**Pleurotus ostreatus PLEOSDRAFT_1093492 – Amidohydro-rel domain-containing protein [A0A067NWS7]**

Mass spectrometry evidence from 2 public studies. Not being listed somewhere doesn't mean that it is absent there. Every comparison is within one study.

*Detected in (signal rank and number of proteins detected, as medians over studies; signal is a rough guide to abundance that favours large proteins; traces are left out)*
- cultured cells [rank 940 of 3500 (2 studies, 470 to 1400)]

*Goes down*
- xylose only vs glucose only as carbon source, in Pleurotus ostreatus mycelium grown in submerged culture: 2.1x (n=2)
- 70% glucose/30% xylose vs glucose only as carbon source, in Pleurotus ostreatus mycelium grown in submerged culture: 1.6x (n=2)
- 30% glucose/70% xylose vs glucose only as carbon source, in Pleurotus ostreatus mycelium grown in submerged culture: 1.6x (n=2)